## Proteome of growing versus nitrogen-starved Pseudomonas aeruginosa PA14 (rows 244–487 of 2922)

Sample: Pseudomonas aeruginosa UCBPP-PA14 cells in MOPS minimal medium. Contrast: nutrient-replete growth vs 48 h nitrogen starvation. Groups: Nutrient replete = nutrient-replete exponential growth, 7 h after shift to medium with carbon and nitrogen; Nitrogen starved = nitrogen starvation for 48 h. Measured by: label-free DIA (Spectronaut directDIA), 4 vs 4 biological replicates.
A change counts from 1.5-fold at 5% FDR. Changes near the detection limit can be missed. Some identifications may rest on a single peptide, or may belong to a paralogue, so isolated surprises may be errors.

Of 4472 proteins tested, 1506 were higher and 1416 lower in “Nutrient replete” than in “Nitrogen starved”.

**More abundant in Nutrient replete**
phuS (Putative hemin degrading factor): 28x; PA14_44560 (Putative flavin-containing monooxygenase): 28x; PA14_32720 (Probable transmembrane sensor): 28x; dnaQ (DNA polymerase III subunit epsilon): 27x; orfJ (Putative glycosyl transferase): 26x; mltA (Membrane-bound lytic murein transglycosylase A): 26x; mucK (Cis,cis-muconate transporter MucK): 26x; PA14_66700 (Putative nuclease): 26x; exoT (Exoenzyme T): 25x; PA14_37630 (Putative amino acid permease): 25x; pvdL (PvdL): 25x; dnaE (DNA polymerase III subunit alpha): 25x; PA14_28840 (Putative helicase): 25x; PA14_25590 (Putative hydrolase): 24x; pvdF (Pyoverdine synthetase F): 24x; ygiR (UPF0313 protein PA14_65080): 24x; PA14_33600 (Putative iron-regulated membrane protein): 24x; PA14_44311 (NAD_binding_4 domain-containing protein): 23x; PA14_08100 (Phage tail assembly protein): 23x; PA14_59590 (DUF4440 domain-containing protein): 23x; psecoA (Putative coenzyme A transferase): 23x; PA14_35780 (Ferritin-like domain-containing protein): 23x; kgtP (Putative MFS dicarboxylate transporter): 22x; PA14_33610 (Probable non-ribosomal peptide synthetase): 22x; PA14_47750 (Putative nitroreductase): 22x; PA14_27170 (Uncharacterized protein): 21x; PA14_51120 (Probable acyl-CoA dehydrogenase): 20x; PA14_67860 (Putative ABC-type amino acid transporter): 20x; PA14_01110 (Phage_base_V domain-containing protein): 20x.
PA14_53840 (DUF3509 domain-containing protein): 19x; gpFII (Putative phage tail tube protein): 19x; PA14_46270 (DNA helicase): 19x; PA14_58580 (PKHD-type hydroxylase PA14_58580): 19x; PA14_29830 (Putative methyltransferase): 19x; ahpF (Alkyl hydroperoxide reductase subunit F): 19x; PA14_37380 (Putative flavin-binding monooxygenase): 19x; PA14_41420 (PHB domain-containing protein): 19x; PA14_53390 (DegV domain-containing protein): 19x; pvdD (Pyoverdine synthetase D): 19x; nrdA (Ribonucleoside-diphosphate reductase): 19x; PA14_39470 (Uncharacterized protein): 18x; PA14_23430 (Putative heparinase): 18x; PA14_22190 (Uncharacterized protein): 18x; PA14_09610 (Lactamase_B domain-containing protein): 17x; PA14_42840 (Smr domain-containing protein): 17x; PA14_65760 (NAD(P)H quinone oxidoreductase): 17x; metE (5-methyltetrahydropteroyltriglutamate--homocysteine methyltransferase): 17x; trhO (tRNA uridine(34) hydroxylase): 17x; arnC (Undecaprenyl-phosphate 4-deoxy-4-formamido-L-arabinose transferase): 17x; PA14_32905 (DUF3327 domain-containing protein): 17x; PA14_25370 ((Na+)-NQR maturation NqrM): 17x; PA14_51080 (Putative dioxygenase): 16x; exsD (Uncharacterized protein): 16x; PA14_56870 (DUF1513 domain-containing protein): 16x; trxB2 (Thioredoxin reductase): 16x; PA14_36200 (Putative binding protein component of ABC transporter): 16x; fepC (Ferric enterobactin transport protein FepC): 16x; PA14_65700 (DUF1249 domain-containing protein): 16x.
PA14_47250 (DUF4440 domain-containing protein): 15x; bioB (Biotin synthase): 15x; queE (7-carboxy-7-deazaguanine synthase): 15x; PA14_59610 (Uncharacterized protein): 14x; cobD (Cobalamin biosynthesis protein CobD): 14x; azoR (FMN dependent NADH:quinone oxidoreductase): 14x; PA14_56660 (Probable xenobiotic reductase B): 14x; miaB (tRNA-2-methylthio-N(6)-dimethylallyladenosine synthase): 14x; PA14_45470 (Putative glutathione S-transferase): 14x; mvfR (Transcriptional regulator MvfR): 14x; mapB (Methionine aminopeptidase): 14x; PA14_40730 (Probable RNA methyltransferase PA14_40730): 14x; czcB (Cobalt/zinc/cadmium efflux RND transporter, membrane fusion protein, CzcB famil): 13x; cobI (Precorrin-2 C(20)-methyltransferase): 13x; cysI (Sulfite reductase): 13x; PA14_28600 (DUF3509 domain-containing protein): 13x; PA14_35070 (Putative transcriptional regulator, AraC family): 13x; PA14_51110 (Probable enoyl-CoA hydratase/isomerase): 13x; braB (Branched-chain amino acid transport system carrier protein): 13x; PA14_18070 (Putative periplasmic metal-binding protein): 13x; drgA (Putative nitroreductase): 13x; rnhB (Ribonuclease HII): 13x; wbpM (Nucleotide sugar epimerase/dehydratase WbpM): 13x; PA14_43910 (DUF599 family protein): 13x; PA14_68470 (Carbon storage regulator): 13x; PA14_12360 (DUF1820 family protein): 13x; PA14_39140 (Transmembrane protein): 13x; PA14_58610 (Putative membrane-associated, metal-dependent hydrolase): 12x; PA14_28200 (DUF3592 domain-containing protein): 12x.
thiG (Thiazole synthase): 12x.

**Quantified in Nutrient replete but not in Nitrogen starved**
PA14_51550 (Putative transposase): 4/4 replicates; PA14_07970 (Putative zinc finger protein): 4/4 replicates; braZ (Branched-chain amino acid transport system carrier protein): 4/4 replicates; PA14_60080 (DNA helicase): 4/4 replicates; PA14_09750 (Putative oxidoreductase): 4/4 replicates; gltP (Probable proton/glutamate-aspartate symporter): 4/4 replicates; prfH (Putative peptide chain release factor): 4/4 replicates; PA14_43730 (DUF3859 domain-containing protein): 4/4 replicates.
PA14_59070 (ParB domain-containing protein): 4/4 replicates; gpU (Putative tail formation protein): 4/4 replicates; PA14_56670 (FeoC domain-containing protein): 4/4 replicates; PA14_08320 (Uncharacterized protein): 4/4 replicates; gpV (Putative baseplate assembly protein V): 4/4 replicates; PA14_01840 (Putative sigma-70 factor, ECF subfamily): 4/4 replicates; PA14_08280 (Putative phage tail assembly protein): 4/4 replicates; PA14_64690 (Putative transmembrane sensor): 4/4 replicates.
PA14_67190 (Sel1 repeat family protein): 4/4 replicates; pscK (PscK type III export protein): 4/4 replicates; PA14_33880 (Uncharacterized protein): 4/4 replicates; fiuI (Putative RNA polymerase sigma-70 factor, ECF subfamily): 4/4 replicates; PA14_10940 (Putative transcriptional regulator, AraC family): 4/4 replicates; ytnM (Probable membrane transporter protein): 4/4 replicates; plcB (Phospholipase C, PlcB): 4/4 replicates; pchC (Pyochelin biosynthetic protein PchC): 4/4 replicates.
PA14_22520 (NAD(P)-bd_dom domain-containing protein): 4/4 replicates; pcrR (Transcriptional regulator protein PcrR): 4/4 replicates; PA14_10710 (Putative heme oxygenase): 4/4 replicates; PA14_13560 (Putative fusaric acid resistance protein): 4/4 replicates; PA14_55280 (Probable peptidyl-prolyl cis-trans isomerase, PpiC): 4/4 replicates; PA14_59580 (Putative transposase): 4/4 replicates; amrB (Efflux pump membrane transporter): 4/4 replicates; chpD (Putative transcriptional regulator): 4/4 replicates.
PA14_58040 (FagA protein): 4/4 replicates; PA14_26050 (Putative xanthine/uracil permease): 4/4 replicates; PA14_60900 (Uncharacterized protein): 4/4 replicates; PA14_69840 (Putative magnesium chelatase): 4/4 replicates; PA14_46140 (Putative oxidoreductase): 4/4 replicates; PA14_24245 (DUF1315 family protein): 4/4 replicates; PA14_57990 (Putative heavy-metal transporter): 4/4 replicates; phnB (Anthranilate synthase component II): 4/4 replicates.
PA14_01230 (TIGR02270 family protein): 4/4 replicates; PA14_28240 (Uncharacterized protein): 4/4 replicates; PA14_46380 (Lipoprotein): 4/4 replicates; cat (Chloramphenicol acetyltransferase): 4/4 replicates; PA14_28010 (Secreted protein): 4/4 replicates; yfeH (Putative transporter, bile acid/Na+ symporter family): 4/4 replicates; pbpC (Peptidoglycan D,D-transpeptidase FtsI): 4/4 replicates; PA14_28910 (Putative radical activating enzyme): 4/4 replicates.
PA14_13370 (Uncharacterized protein): 4/4 replicates; PA14_08330 (Uncharacterized protein): 4/4 replicates; pcr3 (Uncharacterized protein): 4/4 replicates; PA14_53870 (DUF3325 domain-containing protein): 4/4 replicates; PA14_19990 (Putative sigma-70 factor, ECF subfamily): 4/4 replicates; PA14_43820 (Putative transcriptional regulator): 4/4 replicates; PA14_32840 (RHS repeat protein): 4/4 replicates; PA14_04570 (Secreted protein): 4/4 replicates.
PA14_42950 (FHA domain-containing protein): 4/4 replicates; PA14_36120 (Putative MFS transporter): 4/4 replicates; hisJ (Periplasmic histidine-binding protein HisJ): 4/4 replicates; PA14_33870 (DUF1654 domain-containing protein): 4/4 replicates; PA14_58950 (Restriction alleviation protein, Lar family): 4/4 replicates; PA14_09870 (Methyltransf_25 domain-containing protein): 4/4 replicates; PA14_33060 (Polysaccharide deacetylase family protein): 4/4 replicates; PA14_32530 (Putative cytochrome c): 4/4 replicates.
PA14_42910 (Putative outer membrane protein): 4/4 replicates; pscU (Translocation protein in type III secretion): 4/4 replicates; PA14_10110 (Putative transporter): 4/4 replicates.

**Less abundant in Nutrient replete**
PA14_18640 (Putative oxidoreductase, molybdopterin-binding): 23x; hvn (Putative halovibrin): 23x; tetV (Putative MFS transporter): 22x; catD (Putative hydrolase): 22x; bkdA2 (2-oxoisovalerate dehydrogenase, beta subunit): 21x; pslJ (O-antigen ligase-related domain-containing protein): 21x; PA14_01490 (Putative hemolysin): 21x; lecB (Fucose-binding lectin PA-IIL): 21x; bkdB (Dihydrolipoamide acetyltransferase component of pyruvate dehydrogenase complex): 21x; malQ (4-alpha-glucanotransferase): 20x; lap (Aminopeptidase): 20x; lasA (Protease LasA): 20x; PA14_53740 (YjgF_endoribonc domain-containing protein): 20x; PA14_01800 (Putative basic membrane protein (Bmp)): 20x; PA14_02220 (Putative chemotaxis transducer): 20x; oprG (Outer membrane protein OprG): 19x; PA14_09370 (Putative membrane protein): 19x; hpd (4-hydroxyphenylpyruvate dioxygenase): 19x; catC (Muconolactone Delta-isomerase): 19x; yliI (Putative dehydrogenase): 19x; PA14_64520 (Putative bacterioferritin): 19x; treA (Periplasmic trehalase): 18x; PA14_38370 (DUF3203 family protein): 18x; PA14_39520 (Putative hydroxylase large subunit): 18x; gbcA (Glycine betaine monooxygenase oxygenase subunit): 18x; PA14_64270 (Putative branched-chain amino acid ABC transporter, periplasmic component): 18x; PA14_47010 (Lipoprotein): 18x; phzB1 (Probable phenazine biosynthesis protein): 17x; PA14_09930 (Exodeoxyribonuclease III): 17x; PA14_64310 (Putative ABC transport ATP-binding subunit): 17x.
PA14_36980 (Putative outer membrane protein): 17x; cheD (Probable chemoreceptor glutamine deamidase CheD): 17x; PA14_71160 (Putative glycine betaine/L-proline ABC transporter, periplasmic substrate-binding protein): 17x; PA14_14200 (Putative membrane protein): 17x; opmD (Outer membrane protein): 17x; PA14_16100 (PET hydrolase/cutinase-like domain-containing protein): 17x; PA14_62240 (Pentapeptide repeat-containing protein): 16x; PA14_71240 (Putative dipeptidase): 16x; PA14_36540 (Putative hydrolase): 16x; PA14_03490 (Putative decarboxylase): 16x; napB (Periplasmic nitrate reductase, electron transfer subunit): 16x; glgP (Alpha-1,4 glucan phosphorylase): 16x; PA14_56590 (Putative universal stress protein): 16x; PA14_50880 (Probable outer membrane protein): 16x; napc (Cytochrome c-type protein): 16x; phzF1 (Probable phenazine biosynthesis protein): 16x; PA14_01340 (SURF1-like protein): 16x; fhp (Flavohemoprotein): 15x; PA14_28050 (Putative methyl-accepting chemotaxis protein): 15x; PA14_30840 (Histidine kinase): 15x; PA14_07355 (CMD domain-containing protein): 15x; PA14_13220 (Protein-tyrosine-phosphatase): 15x; PA14_46750 (Exo-alpha-sialidase): 15x; mmsA (Methylmalonate-semialdehyde dehydrogenase): 15x; PA14_36730 (Maltokinase): 15x; PA14_28150 (Peptidase_C39_2 domain-containing protein): 15x; PA14_71900 (YjiS-like domain-containing protein): 15x; PA14_36550 (Biotin carboxylase): 15x; PA14_32280 (Immunity protein Imm33 domain-containing protein): 15x; PA14_21220 (Usp domain-containing protein): 15x.
fptA (Fe(III)-pyochelin outer membrane receptor): 15x; soxA (Sarcosine oxidase alpha subunit): 14x; PA14_22330 (Putative glycine betaine-binding protein): 14x; PA14_49330 (DLH domain-containing protein): 14x; PA14_42130 (Putative proteasome-type protease): 14x; PA14_55920 (Putative type II secretion system protein): 14x; osmE (Osmotically inducible lipoprotein OsmE): 14x; lpdV (Dihydrolipoyl dehydrogenase): 14x; adhA (Alcohol dehydrogenase, zinc-containing): 14x; gltF (Putative permease of ABC sugar transporter): 14x; PA14_64300 (Putative ATP-binding component of ABC transporter): 14x; PA14_21970 (Probable transcriptional regulator): 14x; PA14_34770 (Putative ABC transporter, periplasmic binding protein): 14x; sndH (L-sorbosone dehydrogenase): 14x; PA14_64490 (Rho_N domain-containing protein): 14x; oprC (Outer membrane copper receptor OprC): 14x; PA14_01780 (Putative nucleoside 2-deoxyribosyltransferase): 14x; PA14_07050 (Putative depolymerase): 14x; PA14_36450 (NAD-dependent epimerase): 14x; PA14_21190 (cyclic-guanylate-specific phosphodiesterase): 14x; PA14_36920 (Putative histidine kinase): 13x; PA14_01750 (Putative hydrolase): 13x; pchH (Putative ATP-binding component of ABC transporter): 13x; PA14_40180 (Putative oxidoreductase subunit): 13x; clpA (Putative ClpA/B protease ATP binding subunit): 13x; PA14_40430 (Putative O-Methyltransferase): 13x; PA14_19270 (Putative MFS transporter): 13x; pslH (Possible glycosyltransferase): 13x; PA14_17580 (XFP_N domain-containing protein): 13x.